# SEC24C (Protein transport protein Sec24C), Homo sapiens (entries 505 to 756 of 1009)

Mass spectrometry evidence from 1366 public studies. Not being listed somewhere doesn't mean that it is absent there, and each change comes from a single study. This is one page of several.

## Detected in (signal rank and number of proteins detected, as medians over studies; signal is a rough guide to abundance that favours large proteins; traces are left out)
hCMEC/D3 cells | rank 1400 of 5500 (2 studies, 1200 to 1700)
MKN45 cells | rank 940 of 2400 (1 study)
tumor-associated macrophages | rank 1300 of 4700 (2 studies, 1100 to 1500)
NCI-H23 cells | rank 1400 of 5400 (2 studies, 1300 to 1500)
HEK293A cells | rank 1300 of 4400 (1 study)
SK-N-SH cells (Homo sapiens with Severe acute respiratory syndrome coronavirus 2) | rank 1300 of 4600 (1 study)
A549-ACE2 cells (Homo sapiens with Severe acute respiratory syndrome coronavirus 2) | rank 1400 of 5700 (3 studies, 1300 to 1500)
bone marrow | rank 1200 of 3800 (2 studies, 950 to 1400)
UT-7 cells | rank 1500 of 5900 (1 study)
placental villi | rank 1100 of 3200 (1 study)
KG-1 cells | rank 1500 of 6000 (1 study)
A549-ACE2 cells (Homo sapiens with Severe acute respiratory syndrome-related coronavirus) | rank 1500 of 5700 (1 study)
HPB-ALL cells | rank 1100 of 3200 (1 study)
iPSC-derived cardiomyocytes | rank 1300 of 4600 (8 studies, middle half 1300 to 1600)
pancreatic ductal adenocarcinoma xenograft (Homo sapiens with Mus musculus) | rank 1000 of 2800 (1 study)
colorectal tumor | rank 1200 of 4000 (5 studies, 980 to 1400)
T-ALL cells | rank 1700 of 7500 (1 study)
nasal mucosa | rank 1200 of 4000 (1 study)
SCC61 cells | rank 1100 of 3300 (1 study)
testis | rank 1200 of 3900 (2 studies, 1100 to 1300)
HaCaT cells (Homo sapiens with Human alphaherpesvirus 1) | rank 1500 of 5800 (1 study)
kidney | rank 1200 of 3900 (5 studies, 650 to 2000)
monocyte-derived mature dendritic cells | rank 1200 of 3900 (1 study)
RMG-1 cells | rank 990 of 2500 (1 study)
SK-N-SH cells (Homo sapiens with Japanese encephalitis virus) | rank 1100 of 3200 (1 study)
placental villi (Homo sapiens with Zika virus) | rank 1100 of 3200 (1 study)
glomeruli | rank 1200 of 4000 (2 studies, 1200 to 1300)
Burkitt lymphoma tumor | rank 1400 of 4900 (1 study)
MOLT-16 cells | rank 1100 of 3400 (1 study)
aortic smooth muscle cells | rank 1400 of 5300 (1 study)
iPSC-derived astrocytes | rank 1600 of 6800 (4 studies, 780 to 3500)
naive B cells | rank 1100 of 3300 (2 studies, 1000 to 1300)
H460 cells | rank 1400 of 4800 (2 studies, 1000 to 1700)
iris | rank 1100 of 2800 (1 study)
coronary artery smooth muscle cells | rank 1200 of 3600 (2 studies)
differentiated neurons | rank 1100 of 3200 (1 study)
meningioma | rank 930 of 2100 (1 study)
iPSC-derived midbrain progenitor cells | rank 1600 of 6700 (1 study)
Hs68 cells | rank 680 of 1200 (1 study)
blood platelets | rank 1100 of 3200 (3 studies, 770 to 1200)
skin tumor | rank 1600 of 6500 (1 study)
VM-Cub-1 cells | rank 990 of 2400 (1 study)
SK-N-SH cells (Homo sapiens with West Nile virus) | rank 1100 of 3200 (1 study)
double-positive cells | rank 1500 of 5800 (1 study)
brain | rank 1400 of 4700 (5 studies, 780 to 2200)
bone marrow mesenchymal stromal cells | rank 1400 of 4800 (2 studies, 950 to 1900)
mature monocyte-derived dendritic cells | rank 1300 of 3800 (1 study)
mature monocyte-derived dendritic cells (Homo sapiens with human herpesvirus 2) | rank 1300 of 3800 (1 study)
HEL92.1.7 cells | rank 1600 of 5800 (1 study)
adipocytes | rank 1200 of 3700 (2 studies, 660 to 1800)
HCT116 cells | rank 1500 of 5300 (33 studies, middle half 1100 to 1800)
thoracic aorta | rank 1700 of 6800 (1 study)
metastatic pancreatic ductal adenocarcinoma tumor | rank 1700 of 7000 (1 study)
ventricular zone | rank 1000 of 2600 (1 study)
neuroblastoma cells | rank 1100 of 2700 (2 studies, 890 to 1300)
heart left ventricle | rank 1500 of 5500 (3 studies, 1500 to 1900)
neurons | rank 1600 of 5800 (1 study)
urinary bladder | rank 1400 of 4600 (1 study)
intermediate monocytes | rank 1300 of 4100 (1 study)
OCI-AML3 cells | rank 1400 of 4300 (3 studies, 1300 to 1900)
cancer cell lines | rank 1700 of 6900 (2 studies, 1100 to 2400)
RPMI-8226 cells | rank 1600 of 6200 (2 studies, 1200 to 2100)
Purkinje cells | rank 1200 of 3400 (1 study)
liver microtissues | rank 760 of 1300 (1 study)
conventional CD4+ T cells | rank 1200 of 3000 (1 study)
keratinocytes | rank 1300 of 4100 (6 studies, 610 to 1800)
dentate gyrus | rank 1500 of 4900 (1 study)
colon cancer cells | rank 1700 of 6100 (1 study)
NCI-H292 cells | rank 960 of 2000 (1 study)
tonsil | rank 1300 of 3600 (2 studies, 1200 to 1400)
fibroblastic foci | rank 1100 of 2700 (1 study)
activated CD4+ T cells | rank 1300 of 3400 (1 study)
B cells | rank 1100 of 2900 (3 studies, 910 to 1300)
HMEC-1 cells | rank 1200 of 3300 (1 study)
oral squamous cell carcinoma | rank 1400 of 4600 (1 study)
spleen | rank 1200 of 3200 (1 study)
NCI-H1650 cells | rank 1200 of 3300 (1 study)
brainstem organoids | rank 1200 of 3000 (1 study)
SK-N-SH cells | rank 1200 of 3300 (1 study)
cartilage chondrocytes | rank 1200 of 3100 (1 study)
brain organoids (Homo sapiens with Oropouche virus) | rank 1600 of 5200 (1 study)
epithelial cells | rank 1100 of 2900 (1 study)
breast | rank 1600 of 5900 (3 studies, 810 to 1800)
SIG-M5 cells | rank 1600 of 5800 (1 study)
H9 embryonic stem cells | rank 1500 of 4600 (1 study)
MAST109 cells | rank 2000 of 8700 (1 study)
RPTEC/TERT1 cells | rank 1200 of 3300 (2 studies, 1100 to 1400)
PL45 cells | rank 1100 of 2500 (1 study)
HK-2 cells (Homo sapiens with Severe acute respiratory syndrome coronavirus 2) | rank 1400 of 4300 (1 study)
Hs 766T cells | rank 1100 of 2400 (2 studies)
pheochromocytoma cells | rank 1300 of 3600 (1 study)
A375R cells | rank 1600 of 5600 (1 study)
HEK293T cells (Homo sapiens with Severe acute respiratory syndrome coronavirus 2) | rank 1600 of 5200 (1 study)
SK-HEP-1 cells | rank 1300 of 3600 (1 study)
LN-18 cells | rank 1000 of 2300 (1 study)
Mast97 cells | rank 2000 of 8700 (1 study)
platelets | rank 1300 of 3500 (5 studies, 770 to 1400)
maternal-fetal contact region | rank 760 of 1200 (1 study)
neuroepithelial stem cells | rank 1200 of 3200 (1 study)
limbal epithelial stem cells | rank 1400 of 4100 (1 study)
UMRC-2 cells | rank 1100 of 2400 (1 study)
regulatory T cells | rank 1200 of 3100 (1 study)
endometrium | rank 1400 of 4000 (1 study)
monocytes | rank 1200 of 2900 (4 studies, 1000 to 1700)
AMO-1 cells | rank 1400 of 3900 (2 studies, 1300 to 1400)
SK-N-BE(2)-C cells | rank 1500 of 4700 (1 study)
iPSC-derived midbrain dopaminergic neurons | rank 1800 of 6800 (2 studies, 1500 to 2200)
Ewing sarcoma cells | rank 1900 of 7300 (1 study)
HCA2 fibroblasts | rank 980 of 2000 (1 study)
bile duct | rank 1500 of 4600 (1 study)
Huh-7 Lunet cells | rank 1200 of 2700 (1 study)
SU-DIPGXIII cells | rank 1100 of 2600 (1 study)
HFE cells | rank 910 of 1700 (1 study)
786-O cells | rank 1000 of 2200 (1 study)
hepatocyte spheroids | rank 1300 of 3200 (3 studies, 1200 to 1400)
nasal epithelium ALI culture (Homo sapiens with Severe acute respiratory syndrome coronavirus 2) | rank 1500 of 4300 (1 study)
podocytes | rank 1200 of 2700 (2 studies, 1100 to 1200)
olfactory mucosa | rank 1300 of 3300 (1 study)
NUGC cells | rank 1100 of 2200 (1 study)
SK-N-BE(2) cells (Homo sapiens with Human alphaherpesvirus 3) | rank 1700 of 5600 (1 study)
temporal cortex | rank 1600 of 4800 (2 studies, 1200 to 1900)
stem cell-derived cerebral organoids | rank 1700 of 5600 (1 study)
leukemic stem/progenitor cells | rank 2000 of 7800 (1 study)
nasal epithelium ALI culture | rank 1500 of 4300 (1 study)
triple-negative breast cancer cells | rank 1100 of 2300 (1 study)
SET-2 cells | rank 1800 of 5900 (1 study)
colon submucosa/wall | rank 1300 of 3000 (1 study)
synovial membrane | rank 1900 of 7000 (1 study)
stratum corneum | rank 1400 of 3500 (1 study)
left atrium | rank 1700 of 5300 (1 study)
SU.86.86 cells | rank 2000 of 7900 (1 study)
N/TERT-1 keratinocytes | rank 1900 of 6900 (1 study)
adipose-derived stem cells | rank 1300 of 3100 (1 study)
prostate tumor xenograft | rank 900 of 1500 (1 study)
WM239A cells | rank 2000 of 7200 (1 study)
pancreatic stroma | rank 1000 of 2000 (1 study)
CHLA-266 cells | rank 1200 of 2700 (1 study)
hematopoietic stem cells | rank 1400 of 3500 (1 study)
microglia | rank 2000 of 7200 (1 study)
head and neck squamous cell carcinoma tumor | rank 2200 of 9200 (1 study)
epidermal keratinocytes | rank 1400 of 3400 (2 studies, 1300 to 1400)
monocyte-derived dendritic cells | rank 1100 of 2100 (1 study)
thymus | rank 1300 of 3100 (1 study)
neutrophils | rank 1300 of 3100 (4 studies, 1100 to 1700)
right atrium | rank 1700 of 5200 (2 studies, 1600 to 1800)
motor cortex | rank 1300 of 3000 (1 study)
HPAC cells | rank 1200 of 2400 (3 studies, 1100 to 1300)
esophageal epithelium | rank 1200 of 2500 (1 study)
bone marrow leukemic blasts | rank 1100 of 2200 (1 study)
iPSC-derived cardiac cells | rank 2000 of 6800 (1 study)
imBMEP-A cells | rank 1400 of 3500 (1 study)
saliva | rank 820 of 1200 (1 study)
HEL cells | rank 1800 of 5500 (1 study)
gastric tumor tissue | rank 920 of 1500 (1 study)
MUTZ-3 cells | rank 1500 of 4200 (1 study)
skin | rank 1400 of 3400 (9 studies, middle half 1200 to 1700)
HBLAK cells | rank 1200 of 2400 (1 study)
carotid atherosclerotic plaque | rank 1600 of 4400 (1 study)
AC16 cells (Homo sapiens with Severe acute respiratory syndrome coronavirus 2) | rank 1600 of 4400 (1 study)
CFPAC-1 cells | rank 1100 of 2200 (2 studies)
LUHMES cells | rank 1600 of 4700 (2 studies, 1600 to 1700)
blood neutrophils | rank 1500 of 3900 (8 studies, middle half 1400 to 1600)
ACH-3P cells | rank 1200 of 2600 (1 study)
ReN-derived astrocytes | rank 1200 of 2300 (1 study)
olfactory neuroepithelial cells | rank 1300 of 2900 (1 study)
HPDE cells | rank 1200 of 2500 (1 study)
cerebral cortex | rank 1800 of 5500 (5 studies, 1600 to 3100)
meninges | rank 1300 of 2800 (2 studies, 980 to 1600)
astrocytes (Homo sapiens with Severe acute respiratory syndrome coronavirus 2) | rank 1800 of 5600 (1 study)
hippocampal graft (Homo sapiens with Mus musculus) | rank 2100 of 7600 (1 study)
NT2-D1 cells | rank 1700 of 4800 (1 study)
GAMG cells | rank 2000 of 7000 (2 studies, 1000 to 3100)
Capan-2 cells | rank 1200 of 2400 (3 studies, 990 to 1400)
pluripotent stem cells | rank 1800 of 5600 (1 study)
P12-ICHIKAWA cells | rank 1400 of 3300 (1 study)
left ventricle | rank 1700 of 5000 (5 studies, 1100 to 2200)
placenta | rank 980 of 1600 (1 study)
RCC4 cells | rank 2000 of 6300 (1 study)
iPSC-derived podocytes | rank 1400 of 3400 (1 study)
mobilized peripheral blood CD34+ cells | rank 2200 of 8300 (1 study)
SUP-T1 cells | rank 1300 of 2700 (2 studies, 1100 to 1500)
HFF-1 cells (Homo sapiens with Monkeypox virus) | rank 1400 of 3000 (1 study)
SUIT-2 cells | rank 1200 of 2300 (2 studies)
Merkel cell carcinoma xenograft tumor (Homo sapiens with Mus musculus) | rank 2600 of 11000 (1 study)
451Lu cells | rank 1600 of 4000 (1 study)
KMS-34 cells | rank 1700 of 4700 (1 study)
iPS cells | rank 1600 of 3800 (4 studies, 1100 to 2000)
substantia nigra | rank 1800 of 5000 (2 studies, 1500 to 2100)
adrenal medulla | rank 1300 of 2400 (1 study)
thyroid | rank 1200 of 2200 (1 study)
entorhinal cortex | rank 1800 of 4800 (1 study)
cardiac microtissue | rank 1500 of 3300 (1 study)
HepaRG cells | rank 1200 of 2200 (3 studies, 740 to 1200)
SCC-25 cells | rank 1500 of 3300 (1 study)
induced regulatory T cells | rank 1500 of 3500 (1 study)
A431/CCKBR cells | rank 1500 of 3500 (1 study)
carotid artery | rank 1200 of 2200 (1 study)
tear fluid | rank 1400 of 3000 (5 studies, 910 to 1700)
olfactory bulb | rank 1400 of 3000 (2 studies, 1400 to 1500)
QBI-293 cells | rank 2200 of 7000 (1 study)
cerebellum | rank 1600 of 3700 (5 studies, 1300 to 2000)
MKN cells | rank 1200 of 2200 (1 study)
skeletal muscle | rank 1700 of 4200 (5 studies, 930 to 2700)
PEO1 cells | rank 2100 of 6300 (1 study)
astrocytes (Homo sapiens with Human immunodeficiency virus 1 with Severe acute respiratory syndrome coronavirus 2) | rank 2000 of 5600 (1 study)
SEM cells | rank 2400 of 8100 (1 study)
cardiac organoids | rank 1900 of 5200 (2 studies)
kidney organoids | rank 1700 of 3800 (2 studies, 1600 to 1700)
amnion | rank 1200 of 2100 (1 study)
BxPC-3 cells | rank 1500 of 3300 (3 studies, 1000 to 1600)
epidermis | rank 1300 of 2300 (3 studies, 760 to 1500)
HGEK-16 gingival keratinocytes (Homo sapiens with Aggregatibacter aphrophilus with Aggregatibacter actinomycetemcomitans) | rank 1500 of 3300 (1 study)
sonicate fluid | rank 1400 of 2700 (1 study)
HGEK-16 gingival keratinocytes (Homo sapiens with Aggregatibacter aphrophilus) | rank 1600 of 3300 (1 study)
ChiPS4 cells | rank 1700 of 3900 (1 study)
Flp-In T-REx 293 cells | rank 2500 of 8300 (1 study)
white matter | rank 1600 of 3600 (3 studies, 810 to 2000)
alveolar type 2 epithelial cells | rank 1400 of 2600 (1 study)
RH36 cells | rank 1800 of 4300 (1 study)
Expi293F cells | rank 1600 of 3400 (1 study)
H1944 cells | rank 1400 of 2700 (1 study)
middle temporal gyrus | rank 1600 of 3200 (1 study)
HGEK-16 gingival keratinocytes (Homo sapiens with Aggregatibacter actinomycetemcomitans) | rank 1600 of 3300 (1 study)
bone marrow mesenchymal progenitor cells | rank 1600 of 3500 (1 study)
HGEK-16 gingival keratinocytes | rank 1500 of 3100 (1 study)
circulating osteoprogenitor cells | rank 1500 of 2900 (1 study)
hTERT-BJ-5ta fibroblasts | rank 1300 of 2300 (1 study)
HD-MB03 cells | rank 1800 of 4300 (2 studies, 1700 to 2000)
hESC-derived organoids | rank 2400 of 7200 (1 study)
sensorimotor cortex | rank 1600 of 3200 (1 study)
PANC-1 and stellate cell co-culture | rank 1300 of 2200 (1 study)
sputum | rank 1300 of 2200 (2 studies, 1100 to 1600)
frontal lobe | rank 1600 of 3000 (1 study)
pleura | rank 2100 of 5500 (1 study)
Huh7 cells (Homo sapiens with Zika virus) | rank 1200 of 1800 (1 study)
heart | rank 1900 of 4200 (3 studies, 1800 to 2400)
neural stem cell spheroids | rank 1500 of 2600 (1 study)
urine | rank 1400 of 2300 (1 study)
occipital cortex | rank 1800 of 3800 (1 study)
KCNR cells | rank 2700 of 8700 (1 study)
glioblastoma tumor | rank 1600 of 3100 (1 study)
HCT-15 cells | rank 2300 of 5900 (2 studies, 980 to 3500)
glomerulus | rank 1300 of 1800 (3 studies, 990 to 1600)
tumor interstitial fluid | rank 1400 of 2200 (1 study)
perirhinal cortex | rank 2100 of 4900 (1 study)
SGBS preadipocytes | rank 1500 of 2600 (1 study)
myotubes | rank 1500 of 2500 (3 studies, 700 to 1700)
H1975 cells | rank 1600 of 3000 (1 study)
CD34+ bone marrow cells | rank 1900 of 4100 (1 study)
glioblastoma stem cells | rank 1800 of 3400 (1 study)
ABC-1 cells | rank 1700 of 3300 (1 study)
cardiac fibroblasts | rank 1700 of 3200 (2 studies, 1000 to 2400)